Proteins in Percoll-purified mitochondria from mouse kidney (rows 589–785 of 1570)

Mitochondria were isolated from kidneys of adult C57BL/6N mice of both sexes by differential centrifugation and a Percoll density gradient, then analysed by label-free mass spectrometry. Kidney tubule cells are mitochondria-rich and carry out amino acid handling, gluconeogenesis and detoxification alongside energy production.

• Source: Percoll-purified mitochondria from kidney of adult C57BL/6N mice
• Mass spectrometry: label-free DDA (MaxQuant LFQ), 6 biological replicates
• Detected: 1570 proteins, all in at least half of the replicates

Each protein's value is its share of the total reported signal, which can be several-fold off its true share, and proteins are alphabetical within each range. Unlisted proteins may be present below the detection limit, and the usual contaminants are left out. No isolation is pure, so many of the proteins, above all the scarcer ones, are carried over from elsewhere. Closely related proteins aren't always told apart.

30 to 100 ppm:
Symbol	Protein
Aars2	Alanine--tRNA ligase, mitochondrial
Abcb10	ATP-binding cassette sub-family B member 10, mitochondrial
Acot12	Acetyl-coenzyme A thioesterase
Acy3	N-acyl-aromatic-L-amino acid amidohydrolase (carboxylate-forming)
Adck1	AarF domain-containing protein kinase 1
Afg3l1	Mitochondrial inner membrane m-AAA protease component AFG3L1
Alas1	5-aminolevulinate synthase, non-specific, mitochondrial
Aldh1b1	Aldehyde dehydrogenase X, mitochondrial
Aldoa	Fructose-bisphosphate aldolase A
Ap2a2	AP-2 complex subunit alpha-2
Apoa1	Apolipoprotein A-I
Apoa2	Apolipoprotein A-II
Apoh	Beta-2-glycoprotein 1
Armc1	Armadillo repeat-containing protein 1
Armc10	Armadillo repeat-containing protein 10
Atp2a2	Sarcoplasmic/endoplasmic reticulum calcium ATPase 2
Atp6v1c1	V-type proton ATPase subunit C 1
Atp6v1g1	V-type proton ATPase subunit G 1
Atp6v1h	V-type proton ATPase subunit H
Atpaf1	ATP synthase mitochondrial F1 complex assembly factor 1
Bcap31	B-cell receptor-associated protein 31
Bcs1l	Mitochondrial chaperone BCS1
Bola1	BolA-like protein 1
Bola3	BolA-like protein 3
Ca2	Carbonic anhydrase 2
Ca5a	Carbonic anhydrase 5A, mitochondrial
Calb1	Calbindin
Calm3/Calm2/Calm1	Calmodulin-3
Cars2	Probable cysteine--tRNA ligase, mitochondrial
Ces2c	Acylcarnitine hydrolase
Cmc1	COX assembly mitochondrial protein homolog
Comtd1	Catechol O-methyltransferase domain-containing protein 1
Coq4	Ubiquinone biosynthesis protein COQ4 homolog, mitochondrial
Cox17	Cytochrome c oxidase copper chaperone
Cox7a2l	Cytochrome c oxidase subunit 7A2-like, mitochondrial
Cox8b	Cytochrome c oxidase subunit 8B, mitochondrial
Cubn	Cubilin
Cyb5r1	NADH-cytochrome b5 reductase 1
Cyp2j5	Cytochrome P450 2J5
Dab2	Disabled homolog 2
Dars2	Aspartate--tRNA ligase, mitochondrial
Ddost	Dolichyl-diphosphooligosaccharide--protein glycosyltransferase 48 kDa subunit
Dguok	Deoxyguanosine kinase, mitochondrial
Dmac1	Distal membrane-arm assembly complex protein 1
Dpp7	Dipeptidyl peptidase 2
Dtymk	Thymidylate kinase
Dut	Deoxyuridine 5'-triphosphate nucleotidohydrolase
Ears2	Nondiscriminating glutamyl-tRNA synthetase EARS2, mitochondrial
Echdc1	Ethylmalonyl-CoA decarboxylase
Eef2	Elongation factor 2
Endog	Endonuclease G, mitochondrial
Entpd5	Ectonucleoside triphosphate diphosphohydrolase 5
Fars2	Phenylalanine--tRNA ligase, mitochondrial
Fbp1	Fructose-1,6-bisphosphatase 1
Fis1	Mitochondrial fission 1 protein
Fkbp8	Peptidyl-prolyl cis-trans isomerase FKBP8
Fmo1	Flavin-containing monooxygenase 1
Gadd45gip1	Large ribosomal subunit protein mL64
Ganab	Neutral alpha-glucosidase AB
Gatb	Glutamyl-tRNA(Gln) amidotransferase subunit B, mitochondrial
Ggt1	Glutathione hydrolase 1 proenzyme
Ghitm	Growth hormone-inducible transmembrane protein
Gnb1	Guanine nucleotide-binding protein G(I)/G(S)/G(T) subunit beta-1
Gpam	Glycerol-3-phosphate acyltransferase 1, mitochondrial
Gpi	Glucose-6-phosphate isomerase
Gpt2	Alanine aminotransferase 2
Grsf1	G-rich sequence factor 1
Gsn	Gelsolin
H2ac20/Hist2h2aa1	Histone H2A type 2-C
H2bc4/H2bc9/H2bc18/…	Histone H2B type 1-C/E/G
Hars2	Histidine--tRNA ligase, mitochondrial
Hax1	HCLS1-associated protein X-1
Hdhd3	Haloacid dehalogenase-like hydrolase domain-containing protein 3
Htra2	Serine protease HTRA2, mitochondrial
Hyou1	Hypoxia up-regulated protein 1
Ide	Insulin-degrading enzyme
Idi1	Isopentenyl-diphosphate Delta-isomerase 1
Irgm1	Immunity-related GTPase family M protein 1
Itsn1	Intersectin-1
Ldha	L-lactate dehydrogenase A chain
Letmd1	LETM1 domain-containing protein 1
Lipa	Lysosomal acid lipase/cholesteryl ester hydrolase
Lrpap1	Alpha-2-macroglobulin receptor-associated protein
Man2b1	Lysosomal alpha-mannosidase
Manba	Beta-mannosidase
Maoa	Amine oxidase [flavin-containing] A
Maob	Amine oxidase [flavin-containing] B
Mavs	Mitochondrial antiviral-signaling protein
Mcat	Malonyl-CoA-acyl carrier protein transacylase, mitochondrial
Mcu	Calcium uniporter protein, mitochondrial
Me2	NAD-dependent malic enzyme, mitochondrial
Mfn2	Mitofusin-2
Mif	Macrophage migration inhibitory factor
Mipep	Mitochondrial intermediate peptidase
Mlec	Malectin
Mmab	Corrinoid adenosyltransferase MMAB
Mpv17	Mitochondrial inner membrane protein Mpv17
Mpv17l	Mpv17-like protein
Mrpl10	Large ribosomal subunit protein uL10m
Mrpl11	Large ribosomal subunit protein uL11m
Mrpl13	Large ribosomal subunit protein uL13m
Mrpl15	Large ribosomal subunit protein uL15m
Mrpl16	Large ribosomal subunit protein uL16m
Mrpl17	Large ribosomal subunit protein bL17m
Mrpl19	Large ribosomal subunit protein bL19m
Mrpl2	Large ribosomal subunit protein uL2m
Mrpl22	Large ribosomal subunit protein uL22m
Mrpl24	Large ribosomal subunit protein uL24m
Mrpl28	Large ribosomal subunit protein bL28m
Mrpl38	Large ribosomal subunit protein mL38
Mrpl44	Large ribosomal subunit protein mL44
Mrpl45	Large ribosomal subunit protein mL45
Mrpl47	Large ribosomal subunit protein uL29m
Mrpl48	Large ribosomal subunit protein mL48
Mrpl49	Large ribosomal subunit protein mL49
Mrpl50	Large ribosomal subunit protein mL50
Mrpl54	Large ribosomal subunit protein mL54
Mrpl58	Large ribosomal subunit protein mL62
Mrpl9	Large ribosomal subunit protein bL9m
Mrps16	Small ribosomal subunit protein bS16m
Mrps25	Small ribosomal subunit protein mS25
Mrps26	Small ribosomal subunit protein mS26
Mrps28	Small ribosomal subunit protein bS1m
Msn	Moesin
Mtfp1	Mitochondrial fission process protein 1
Mthfd1	C-1-tetrahydrofolate synthase, cytoplasmic
Mtif2	Translation initiation factor IF-2, mitochondrial
Mtres1	Mitochondrial transcription rescue factor 1
Naga	Alpha-N-acetylgalactosaminidase
Nceh1	Neutral cholesterol ester hydrolase 1
Nherf1	Na(+)/H(+) exchange regulatory cofactor NHE-RF1
Nln	Neurolysin, mitochondrial
Nlrx1	NLR family member X1
Nme3	Nucleoside diphosphate kinase 3
Npc2	NPC intracellular cholesterol transporter 2
Nubpl	Iron-sulfur cluster transfer protein NUBPL
Nudt8	Mitochondrial coenzyme A diphosphatase NUDT8
Pbld1	Phenazine biosynthesis-like domain-containing protein 1
Pdia6	Protein disulfide-isomerase A6
Pgk1	Phosphoglycerate kinase 1
Pisd	Phosphatidylserine decarboxylase proenzyme, mitochondrial
Pkm	Pyruvate kinase PKM
Pnpla8	Calcium-independent phospholipase A2-gamma
Ppib	Peptidyl-prolyl cis-trans isomerase B
Ppt1	Palmitoyl-protein thioesterase 1
Prkcsh	Glucosidase 2 subunit beta
Prxl2a	Peroxiredoxin-like 2A
Ptrh2	Peptidyl-tRNA hydrolase 2, mitochondrial
Rab18	Ras-related protein Rab-18
Rab1b	Ras-related protein Rab-1B
Rab2a	Ras-related protein Rab-2A
Rab5a	Ras-related protein Rab-5A
Rbp4	Retinol-binding protein 4
Rdh13	Retinol dehydrogenase 13
Rdh14	Retinol dehydrogenase 14
Rhot1	Mitochondrial Rho GTPase 1
Rhot2	Mitochondrial Rho GTPase 2
Rmnd1	Required for meiotic nuclear division protein 1 homolog
Romo1	Reactive oxygen species modulator 1
S100g	Protein S100-G
Sars2	Serine--tRNA ligase, mitochondrial
Sco2	Protein SCO2 homolog, mitochondrial
Sdhaf2	Succinate dehydrogenase assembly factor 2, mitochondrial
Sdhc	Succinate dehydrogenase cytochrome b560 subunit, mitochondrial
Sirt3	NAD-dependent protein deacetylase sirtuin-3
Slc12a1	Solute carrier family 12 member 1
Slc25a19	Mitochondrial thiamine pyrophosphate carrier
Smpdl3a	Cyclic GMP-AMP phosphodiesterase SMPDL3A
Sord	Sorbitol dehydrogenase
Spryd4	SPRY domain-containing protein 4
Supv3l1	ATP-dependent RNA helicase SUPV3L1, mitochondrial
Surf1	Surfeit locus protein 1
Tars2	Threonine--tRNA ligase, mitochondrial
Tbrg4	FAST kinase domain-containing protein 4
Them4	Acyl-coenzyme A thioesterase THEM4
Them7	Novel Thioesterase superfamily domain and Saposin A-type domain containing protein (0610012H03Rik)
Timm17b	Mitochondrial import inner membrane translocase subunit Tim17-B
Timm21	Mitochondrial import inner membrane translocase subunit Tim21
Timm29	Mitochondrial import inner membrane translocase subunit Tim29
Tkt	Transketolase
Tmem11	Transmembrane protein 11, mitochondrial
Tmem126a	Transmembrane protein 126A
Tmem14c	Transmembrane protein 14C
Tmlhe	Trimethyllysine dioxygenase, mitochondrial
Tomm5	Mitochondrial import receptor subunit TOM5 homolog
Trmt10c	tRNA methyltransferase 10 homolog C
Tspo	Translocator protein
Tubb4b	Tubulin beta-4B chain
Txn	Thioredoxin
Ugt1a7	UDP-glucuronosyltransferase 1A7
Uqcc2	Ubiquinol-cytochrome c reductase complex assembly factor 2
Vapa	Vesicle-associated membrane protein-associated protein A
Vapb	Vesicle-associated membrane protein-associated protein B
Vars2	Valine--tRNA ligase, mitochondrial
Vil1	Villin-1
Wars2	Tryptophan--tRNA ligase, mitochondrial
Xpnpep3	Xaa-Pro aminopeptidase 3